# Oryza sativa Os06g0319700 (Os06g0319700 protein) [A0A0P0WWE5]

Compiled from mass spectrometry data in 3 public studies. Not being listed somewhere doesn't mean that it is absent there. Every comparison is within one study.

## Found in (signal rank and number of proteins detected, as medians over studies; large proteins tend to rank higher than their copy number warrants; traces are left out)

- seed: no. 420 of 6000 (1 study)
- leaf: no. 1400 of 7000 (2 studies, 940 to 1900)
- seedling: no. 1100 of 4200 (1 study)

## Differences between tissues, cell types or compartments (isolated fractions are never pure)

- seed vs leaf [Oryza sativa]: 6.8x higher (n=3)